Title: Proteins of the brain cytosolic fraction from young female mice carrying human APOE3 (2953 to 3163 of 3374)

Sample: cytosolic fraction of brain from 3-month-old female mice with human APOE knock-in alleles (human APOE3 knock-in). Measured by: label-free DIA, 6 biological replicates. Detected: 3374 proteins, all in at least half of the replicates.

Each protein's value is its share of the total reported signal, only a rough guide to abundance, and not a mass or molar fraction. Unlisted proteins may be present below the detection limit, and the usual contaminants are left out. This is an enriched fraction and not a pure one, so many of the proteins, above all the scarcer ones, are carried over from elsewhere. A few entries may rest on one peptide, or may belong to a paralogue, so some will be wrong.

2953. Scg3 [P47867]  8.8 ppm, annotated in: cytoplasmic vesicle and secretory vesicle
2954. Gskip [Q8BGR8]  8.8 ppm, annotated in: cytoplasm and nucleus
2955. Tcof1 [O08784]  8.8 ppm, annotated in: nucleus and nucleolus
2956. Shtn1 [Q8K2Q9]  8.8 ppm, found in 3 of 6, annotated in: perikaryon and cell projection
2957. Capg [P24452]  8.7 ppm, found in 3 of 6, annotated in: nucleus and cytoplasm
2958. Kdm1a [Q6ZQ88]  8.7 ppm, annotated in: nucleus and chromosome
2959. Jup [Q02257]  8.7 ppm, found in 3 of 6, annotated in: cell junction and adherens junction
2960. Cmtm5 [Q9D6G9]  8.7 ppm, annotated in: membrane
2961. Swi5 [Q8K3D3]  8.6 ppm, found in 3 of 6, annotated in: nucleus
2962. Purg [Q8R4E6]  8.6 ppm, found in 3 of 6, annotated in: nucleus
2963. Map4k4 [P97820]  8.5 ppm, annotated in: cytoplasm
2964. Ktn1 [Q61595]  8.5 ppm, found in 3 of 6, annotated in: endoplasmic reticulum
2965. Pin4 [Q9CWW6]  8.5 ppm, annotated in: nucleus and nucleolus
2966. Cbr4 [Q91VT4]  8.5 ppm, found in 3 of 6, annotated in: mitochondrion
2967. Mrps23 [Q8VE22]  8.5 ppm, found in 5 of 6, annotated in: mitochondrion
2968. N4bp1 [Q6A037]  8.4 ppm, annotated in: cytoplasm and cytosol
2969. Ciao2b [Q9D187]  8.4 ppm, found in 3 of 6, annotated in: nucleus and cytoplasm
2970. Vamp3 [P63024]  8.4 ppm, annotated in: early endosome membrane and recycling endosome membrane
2971. Ppp1r12c [Q3UMT1]  8.3 ppm, found in 5 of 6, annotated in: cytoplasm and cytoskeleton
2972. P01864 – Ig gamma-2A chain C region secreted form  8.3 ppm, found in 3 of 6, annotated in: secreted
2973. Nlgn2 [Q69ZK9]  8.3 ppm, found in 3 of 6, annotated in: cell membrane and postsynaptic cell membrane
2974. Dpy30 [Q99LT0]  8.2 ppm, annotated in: nucleus and Golgi
2975. Kcna3 [P16390]  8.2 ppm, found in 3 of 6, annotated in: cell membrane
2976. Echdc2 [Q3TLP5]  8.2 ppm, found in 3 of 6, annotated in: mitochondrion
2977. Snrk [Q8VDU5]  8.2 ppm, found in 3 of 6, annotated in: nucleus
2978. Icmt [Q9EQK7]  8.2 ppm, annotated in: endoplasmic reticulum
2979. Manba [Q8K2I4]  8.1 ppm, found in 3 of 6, annotated in: lysosome
2980. Hscb [Q8K3A0]  8.1 ppm, found in 3 of 6, annotated in: cytoplasm and mitochondrion
2981. Serpina3m [Q03734]  8.1 ppm, found in 3 of 6, annotated in: secreted
2982. Gnpnat1 [Q9JK38]  8.1 ppm, found in 3 of 6, annotated in: Golgi and endosome membrane
2983. Tra2a [Q6PFR5]  8.1 ppm, found in 3 of 6, annotated in: nucleus
2984. Serpinc1 [P32261]  8.1 ppm, found in 3 of 6, annotated in: secreted and extracellular space
2985. Luc7l [Q9CYI4]  8 ppm, found in 3 of 6
2986. Atg16l1 [Q8C0J2]  7.9 ppm, found in 3 of 6, annotated in: cytoplasm and preautophagosomal structure membrane
2987. Ugdh [O70475]  7.9 ppm, found in 3 of 6
2988. Smpd3 [Q9JJY3]  7.9 ppm, found in 5 of 6, annotated in: Golgi and cell membrane
2989. Sp4 [Q62445]  7.9 ppm, annotated in: nucleus
2990. Nelfa [Q8BG30]  7.9 ppm, found in 3 of 6, annotated in: nucleus
2991. Tktl1 [Q99MX0]  7.9 ppm, found in 3 of 6, annotated in: cytoplasm
2992. Gabrb2 [P63137]  7.8 ppm, found in 3 of 6, annotated in: postsynaptic cell membrane and cell membrane
2993. Mtss1 [Q8R1S4]  7.8 ppm, annotated in: cytoplasm and cytoskeleton
2994. Nasp [Q99MD9]  7.8 ppm, found in 3 of 6, annotated in: cytoplasm and nucleus
2995. Tmem205 [Q91XE8]  7.8 ppm, found in 3 of 6, annotated in: membrane
2996. Tmem14c [Q9CQN6]  7.7 ppm, found in 3 of 6, annotated in: mitochondrion
2997. Map9 [Q3TRR0]  7.7 ppm, annotated in: cytoplasm and cytoskeleton
2998. Cdc16 [Q8R349]  7.7 ppm
2999. Cdkl5 [Q3UTQ8]  7.7 ppm, found in 3 of 6, annotated in: nucleus and cytoplasm
3000. Pter [Q60866]  7.7 ppm, found in 3 of 6, annotated in: cytoplasm and cytosol
3001. Ppp1r3e [Q8BRJ4]  7.7 ppm
3002. Epha4 [Q03137]  7.7 ppm, found in 3 of 6, annotated in: cell membrane and cell projection
3003. Ly6h [Q9WUC3]  7.6 ppm, found in 3 of 6, annotated in: cell membrane
3004. Ndufa9 [Q9DC69]  7.6 ppm, found in 3 of 6, annotated in: mitochondrion
3005. Ccdc88a [Q5SNZ0]  7.6 ppm, found in 3 of 6, annotated in: cell membrane and cytoplasm
3006. Gabra3 [P26049]  7.5 ppm, annotated in: postsynaptic cell membrane and cell membrane
3007. Rtf1 [A2AQ19]  7.5 ppm, found in 3 of 6, annotated in: nucleus and nucleoplasm
3008. Ngb [Q9ER97]  7.4 ppm, found in 3 of 6, annotated in: cytoplasm and cytosol
3009. Trim46 [Q7TNM2]  7.4 ppm, found in 3 of 6, annotated in: cell projection and axon
3010. Commd1 [Q8K4M5]  7.3 ppm, found in 3 of 6, annotated in: nucleus and cytoplasm
3011. Polr2h [Q923G2]  7.3 ppm, found in 3 of 6, annotated in: nucleus and nucleolus
3012. Tanc2 [A2A690]  7.3 ppm, found in 3 of 6, annotated in: cell projection and dendritic spine
3013. Irf2bp2 [E9Q1P8]  7.3 ppm, found in 4 of 6, annotated in: cytoplasm and nucleus
3014. Ankmy2 [Q3TPE9]  7.3 ppm, found in 3 of 6, annotated in: cell projection and cilium
3015. Irf2bp1 [Q8R3Y8]  7.3 ppm, annotated in: nucleus
3016. Ythdc2 [B2RR83]  7.3 ppm, found in 3 of 6, annotated in: cytoplasm and perinuclear region
3017. Clvs2 [Q8BG92]  7.3 ppm, found in 3 of 6, annotated in: Golgi and early endosome membrane
3018. Fkbp15 [Q6P9Q6]  7.3 ppm, found in 3 of 6, annotated in: cytoplasm and cell projection
3019. Cdh13 [Q9WTR5]  7.2 ppm, found in 3 of 6, annotated in: cell membrane and cytoplasm
3020. Casp3 [P70677]  7.2 ppm, found in 3 of 6, annotated in: cytoplasm
3021. Sparc [P07214]  7.2 ppm, found in 3 of 6, annotated in: secreted and extracellular space
3022. Gria3 [Q9Z2W9]  7.2 ppm, annotated in: cell membrane and postsynaptic cell membrane
3023. Myl4 [P09541]  7.2 ppm, found in 3 of 6
3024. Zng1 [Q8VEH6]  7.2 ppm, found in 3 of 6, annotated in: nucleus
3025. Psmg2 [Q9EST4]  7.1 ppm, found in 3 of 6, annotated in: nucleus
3026. Slc4a10 [Q5DTL9]  7.1 ppm, found in 3 of 6, annotated in: basolateral cell membrane and apical cell membrane
3027. Stn1 [Q8K2X3]  7.1 ppm, annotated in: nucleus and chromosome
3028. Cend1 [Q9JKC6]  7.1 ppm, found in 3 of 6, annotated in: membrane
3029. Snw1 [Q9CSN1]  7.1 ppm, annotated in: nucleus
3030. Emc1 [Q8C7X2]  7.1 ppm, found in 3 of 6, annotated in: endoplasmic reticulum
3031. Myadm [O35682]  7.1 ppm, annotated in: membrane
3032. Tmx1 [Q8VBT0]  7 ppm, found in 3 of 6, annotated in: endoplasmic reticulum and mitochondrion
3033. Mrtfb [P59759]  7 ppm, found in 3 of 6, annotated in: nucleus
3034. Rsl1d1 [Q8BVY0]  7 ppm, annotated in: nucleus and nucleolus
3035. Nrxn2 [E9Q7X7]  7 ppm, found in 3 of 6, annotated in: presynaptic cell membrane
3036. Hycc2 [Q8C729]  7 ppm, found in 3 of 6, annotated in: cytoplasm and cytosol
3037. Polr2b [Q8CFI7]  6.9 ppm, found in 3 of 6, annotated in: nucleus
3038. Rdh11 [Q9QYF1]  6.9 ppm, found in 3 of 6, annotated in: endoplasmic reticulum
3039. Srpk1 [O70551]  6.9 ppm, annotated in: cytoplasm and nucleus
3040. Tapt1 [Q4VBD2]  6.9 ppm, annotated in: cytoplasm and cytoskeleton
3041. Glg1 [Q61543]  6.9 ppm, found in 3 of 6, annotated in: cell membrane and Golgi
3042. Prkca [P20444]  6.8 ppm, found in 4 of 6, annotated in: cytoplasm and cell membrane
3043. Bcr [Q6PAJ1]  6.8 ppm, found in 3 of 6, annotated in: postsynaptic density and cell projection
3044. Fyn [P39688]  6.8 ppm, annotated in: cytoplasm and nucleus
3045. Ipo8 [Q7TMY7]  6.8 ppm, found in 3 of 6, annotated in: cytoplasm and nucleus
3046. Prpf8 [Q99PV0]  6.8 ppm, found in 3 of 6, annotated in: nucleus
3047. Trmt5 [Q9D0C4]  6.7 ppm, found in 3 of 6, annotated in: mitochondrion and nucleus
3048. Dynlt1 [P51807]  6.7 ppm, found in 3 of 6, annotated in: Golgi and cytoplasm
3049. Cpq [Q9WVJ3]  6.7 ppm, found in 3 of 6, annotated in: endoplasmic reticulum and Golgi
3050. Tsc1 [Q9EP53]  6.7 ppm, annotated in: lysosome and cytoplasm
3051. Ndufa8 [Q9DCJ5]  6.7 ppm, found in 4 of 6, annotated in: mitochondrion
3052. Ctif [Q6PEE2]  6.6 ppm, found in 3 of 6, annotated in: cytoplasm and perinuclear region
3053. L1cam [P11627]  6.6 ppm, found in 3 of 6, annotated in: cell membrane and cell projection
3054. Cog4 [Q8R1U1]  6.6 ppm, found in 3 of 6, annotated in: cytoplasm and cytosol
3055. Rasgrf1 [P27671]  6.6 ppm, found in 3 of 6
3056. Myh4 [Q5SX39]  6.6 ppm, found in 3 of 6, annotated in: cytoplasm and myofibril
3057. Ighm [P01872]  6.5 ppm, found in 3 of 6, annotated in: secreted and cell membrane
3058. Stum [Q0VBF8]  6.5 ppm, found in 3 of 6, annotated in: membrane
3059. Nck1 [Q99M51]  6.5 ppm, found in 3 of 6, annotated in: cytoplasm and endoplasmic reticulum
3060. Ccdc47 [Q9D024]  6.5 ppm, found in 3 of 6, annotated in: endoplasmic reticulum and rough endoplasmic reticulum membrane
3061. Stau2 [Q8CJ67]  6.5 ppm, found in 3 of 6, annotated in: cytoplasm and nucleus
3062. Fam136a [Q9CR98]  6.5 ppm, found in 3 of 6
3063. Spag7 [Q7TNE3]  6.5 ppm, found in 3 of 6, annotated in: nucleus
3064. Nup93 [Q8BJ71]  6.5 ppm, found in 3 of 6, annotated in: nucleus and nuclear pore complex
3065. Slc33a1 [Q99J27]  6.5 ppm, found in 3 of 6, annotated in: endoplasmic reticulum
3066. Ssrp1 [Q08943]  6.4 ppm, found in 3 of 6, annotated in: nucleus and chromosome
3067. Pitpnm3 [Q3UHE1]  6.4 ppm, found in 3 of 6, annotated in: endomembrane system
3068. Kctd16 [Q5DTY9]  6.4 ppm, found in 3 of 6, annotated in: presynaptic cell membrane and postsynaptic cell membrane
3069. Mb21d2 [Q8C525]  6.4 ppm, found in 3 of 6
3070. Aagab [Q8R2R3]  6.3 ppm, found in 3 of 6, annotated in: cytoplasm and cytosol
3071. Unc13a [Q4KUS2]  6.3 ppm, found in 3 of 6, annotated in: cytoplasm and cell membrane
3072. Zc3hc1 [Q80YV2]  6.2 ppm, annotated in: nucleus
3073. Ccdc124 [Q9D8X2]  6.2 ppm, found in 3 of 6, annotated in: cytoplasm and cytoskeleton
3074. Prmt3 [Q922H1]  6.2 ppm, found in 3 of 6, annotated in: cytoplasm and cytosol
3075. Stim1 [P70302]  6.1 ppm, found in 3 of 6, annotated in: cell membrane and endoplasmic reticulum
3076. Tbc1d5 [Q80XQ2]  6.1 ppm, found in 3 of 6, annotated in: endosome membrane and cytoplasmic vesicle
3077. Agtpbp1 [Q641K1]  6.1 ppm, found in 3 of 6, annotated in: cytoplasm and cytosol
3078. Lrp1b [Q9JI18]  6 ppm, found in 3 of 6, annotated in: membrane
3079. Sirt3 [Q8R104]  6 ppm, found in 3 of 6, annotated in: mitochondrion and cytoplasm
3080. Sult1d1 [Q3UZZ6]  6 ppm, found in 3 of 6, annotated in: cytoplasm
3081. Efr3a [Q8BG67]  5.9 ppm, found in 3 of 6, annotated in: cell membrane and cytoplasm
3082. Prps2 [Q9CS42]  5.9 ppm, found in 3 of 6
3083. Snx18 [Q91ZR2]  5.9 ppm, found in 3 of 6, annotated in: endomembrane system and endosome membrane
3084. Mid1ip1 [Q9CQ20]  5.9 ppm, annotated in: nucleus and cytoplasm
3085. Cryzl2 [Q3UNZ8]  5.8 ppm, found in 3 of 6
3086. Pcid2 [Q8BFV2]  5.8 ppm, found in 3 of 6, annotated in: cytoplasm and nucleus
3087. Dnajb6 [O54946]  5.8 ppm, found in 3 of 6, annotated in: cytoplasm and perinuclear region
3088. Ces1d [Q8VCT4]  5.8 ppm, found in 3 of 6, annotated in: endoplasmic reticulum and cytoplasm
3089. Gfer [P56213]  5.8 ppm, found in 3 of 6, annotated in: mitochondrion
3090. Cdkn2aip [Q8BI72]  5.8 ppm, found in 3 of 6, annotated in: nucleus and nucleoplasm
3091. Inmt [P40936]  5.8 ppm, found in 3 of 6, annotated in: cytoplasm
3092. Lamtor1 [Q9CQ22]  5.8 ppm, found in 3 of 6, annotated in: lysosome and late endosome membrane
3093. Aldh1l2 [Q8K009]  5.7 ppm, found in 3 of 6, annotated in: mitochondrion
3094. Slc12a6 [Q924N4]  5.7 ppm, found in 4 of 6, annotated in: cell membrane and basolateral cell membrane
3095. Dgke [Q9R1C6]  5.7 ppm, found in 3 of 6, annotated in: membrane and cytoplasm
3096. Adpgk [Q8VDL4]  5.7 ppm, found in 3 of 6, annotated in: secreted
3097. Ilkap [Q8R0F6]  5.6 ppm, found in 3 of 6, annotated in: cytoplasm
3098. Pum1 [Q80U78]  5.6 ppm, found in 3 of 6, annotated in: cytoplasm and p-body
3099. Plpp6 [Q9D4F2]  5.6 ppm, annotated in: endoplasmic reticulum and nucleus
3100. Zftraf1 [P0DW87]  5.6 ppm, found in 3 of 6, annotated in: cytoplasm and perinuclear region
3101. Pip5k1a [P70182]  5.5 ppm, found in 3 of 6, annotated in: cell membrane and cytoplasm
3102. Shank1 [D3YZU1]  5.5 ppm, annotated in: cytoplasm and synapse
3103. Bid [P70444]  5.5 ppm, found in 3 of 6, annotated in: cytoplasm and mitochondrion
3104. Cwf19l1 [Q8CI33]  5.5 ppm, found in 3 of 6
3105. Plaat3 [Q8R3U1]  5.5 ppm, found in 3 of 6, annotated in: cell membrane and cytoplasm
3106. Naa35 [Q6PHQ8]  5.4 ppm, found in 3 of 6, annotated in: cytoplasm
3107. Mtcl1 [Q3UHU5]  5.4 ppm, found in 3 of 6, annotated in: lateral cell membrane and apical cell membrane
3108. Mrps28 [Q9CY16]  5.4 ppm, found in 3 of 6, annotated in: mitochondrion
3109. Rab3ip [Q68EF0]  5.4 ppm, found in 3 of 6, annotated in: cytoplasm and nucleus
3110. Arpp21 [Q9DCB4]  5.4 ppm, found in 3 of 6, annotated in: cytoplasm
3111. Gid8 [Q9D7M1]  5.4 ppm, found in 3 of 6, annotated in: cytoplasm and nucleus
3112. Slc9a6 [A1L3P4]  5.4 ppm, found in 3 of 6, annotated in: endosome membrane and recycling endosome membrane
3113. Gna13 [P27601]  5.3 ppm, found in 3 of 6, annotated in: membrane and melanosome
3114. Aga [Q64191]  5.3 ppm, found in 3 of 6, annotated in: lysosome
3115. Rit2 [P70425]  5.3 ppm, found in 3 of 6, annotated in: nucleus and cell membrane
3116. Hars2 [Q99KK9]  5.3 ppm, found in 3 of 6, annotated in: mitochondrion
3117. Wnk1 [P83741]  5.3 ppm, found in 3 of 6, annotated in: cytoplasm and nucleus
3118. Mvb12b [Q6KAU4]  5.2 ppm, found in 3 of 6, annotated in: endosome and late endosome membrane
3119. Sel1l [Q9Z2G6]  5.2 ppm, found in 3 of 6, annotated in: endoplasmic reticulum
3120. Magi2 [Q9WVQ1]  5.2 ppm, found in 3 of 6, annotated in: cytoplasm and late endosome
3121. Hypk [Q9CR41]  5.1 ppm, found in 3 of 6, annotated in: nucleus and cytoplasm
3122. Wnk3 [Q80XP9]  5.1 ppm, found in 3 of 6, annotated in: cytoplasm
3123. Heatr5b [Q8C547]  5.1 ppm, found in 3 of 6, annotated in: cytoplasm and perinuclear region
3124. Dmd [P11531]  5.1 ppm, found in 3 of 6, annotated in: cell membrane and sarcolemma
3125. Fbxw11 [Q5SRY7]  5.1 ppm, found in 3 of 6, annotated in: cytoplasm and nucleus
3126. Gstm3 [P19639]  5.1 ppm, found in 3 of 6, annotated in: cytoplasm
3127. Naa11 [Q3UX61]  5.1 ppm, found in 3 of 6, annotated in: cytoplasm and nucleus
3128. Tle3 [Q08122]  5 ppm, found in 3 of 6, annotated in: nucleus
3129. Renbp [P82343]  5 ppm, found in 3 of 6
3130. Inpp5a [Q7TNC9]  5 ppm, found in 3 of 6, annotated in: cell membrane and cell projection
3131. Spta1 [P08032]  5 ppm, found in 3 of 6, annotated in: cytoplasm and cytoskeleton
3132. Diaph1 [O08808]  5 ppm, annotated in: cell membrane and cell projection
3133. Chgb [P16014]  4.9 ppm, annotated in: secreted
3134. Becn1 [O88597]  4.9 ppm, found in 3 of 6, annotated in: cytoplasm and Golgi
3135. Nudt4 [Q8R2U6]  4.9 ppm, found in 3 of 6, annotated in: cytoplasm
3136. Smg9 [Q9DB90]  4.8 ppm, found in 5 of 6
3137. Csnk1e [Q9JMK2]  4.8 ppm, found in 3 of 6, annotated in: cytoplasm and nucleus
3138. Lmod3 [E9QA62]  4.8 ppm, found in 3 of 6, annotated in: cytoplasm and myofibril
3139. Kcnc3 [Q63959]  4.8 ppm, found in 3 of 6, annotated in: cell membrane and presynaptic cell membrane
3140. Ints3 [Q7TPD0]  4.8 ppm, annotated in: nucleus and cytoplasm
3141. Prkg1 [P0C605]  4.7 ppm, found in 3 of 6, annotated in: cytoplasm
3142. Zc3h4 [Q6ZPZ3]  4.7 ppm, annotated in: chromosome
3143. Rufy1 [Q8BIJ7]  4.6 ppm, found in 3 of 6, annotated in: early endosome membrane
3144. Map2k5 [Q9WVS7]  4.6 ppm, found in 3 of 6, annotated in: cytoplasm
3145. Map4k3 [Q99JP0]  4.6 ppm, found in 3 of 6
3146. Marcksl1 [P28667]  4.6 ppm, annotated in: cytoplasm and cytoskeleton
3147. Rbm25 [B2RY56]  4.6 ppm, found in 4 of 6, annotated in: nucleus and cytoplasm
3148. Usp32 [F8VPZ3]  4.6 ppm, found in 3 of 6, annotated in: Golgi
3149. Anxa2 [P07356]  4.6 ppm, found in 3 of 6, annotated in: secreted and extracellular space
3150. Arf2 [Q8BSL7]  4.6 ppm, found in 3 of 6, annotated in: Golgi
3151. Pdlim4 [P70271]  4.6 ppm, found in 3 of 6, annotated in: cytoplasm and cytoskeleton
3152. Eri3 [Q8C460]  4.6 ppm, found in 3 of 6
3153. Pomc [P01193]  4.5 ppm, found in 3 of 6, annotated in: secreted
3154. Tnc [Q80YX1]  4.5 ppm, annotated in: secreted and extracellular space
3155. Ppp1r8 [Q8R3G1]  4.5 ppm, found in 3 of 6, annotated in: nucleus
3156. Sestd1 [Q80UK0]  4.5 ppm, found in 3 of 6
3157. Ctnna2 [Q61301]  4.5 ppm, found in 3 of 6, annotated in: cell membrane and cytoplasm
3158. Rab9a [Q9R0M6]  4.5 ppm, found in 3 of 6, annotated in: cell membrane and endoplasmic reticulum
3159. Bcl7a [Q9CXE2]  4.5 ppm, found in 3 of 6
3160. Srprb [P47758]  4.5 ppm, found in 3 of 6, annotated in: endoplasmic reticulum
3161. Sgpl1 [Q8R0X7]  4.4 ppm, found in 3 of 6, annotated in: endoplasmic reticulum
3162. Kmt2a [P55200]  4.4 ppm, found in 3 of 6, annotated in: nucleus
3163. Szrd1 [Q6NXN1]  4.4 ppm, found in 3 of 6